# Plasmodium falciparum PF3D7_0321100 (Uncharacterized protein)

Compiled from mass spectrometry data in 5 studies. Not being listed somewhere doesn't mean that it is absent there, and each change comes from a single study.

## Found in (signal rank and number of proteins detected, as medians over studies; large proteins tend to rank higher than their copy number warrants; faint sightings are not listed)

- cultured cells — #1400 of 3900 (2 studies, 310 to 2500)
- asexual blood stage (Plasmodium falciparum with Homo sapiens) — #2900 of 5900 (1 study)

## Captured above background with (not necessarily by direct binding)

- streptavidin pull-downs from Plasmodium falciparum 3D7 blood-stage parasites expressing 2xFKBP-PfVAP and FRB-miniTurbo; rapalog-induced miniTurbo recruitment to PfVAP vs no rapalog: 4.2-fold (n=3)
- streptavidin pull-downs from Plasmodium falciparum PfPhIL1-BirA-GFP blood-stage parasites vs streptavidin pull-downs from Plasmodium falciparum 3D7 blood-stage parasites; PhIL1-BirA-GFP with biotin vs wild-type 3D7 with biotin: 6.9-fold (n=2)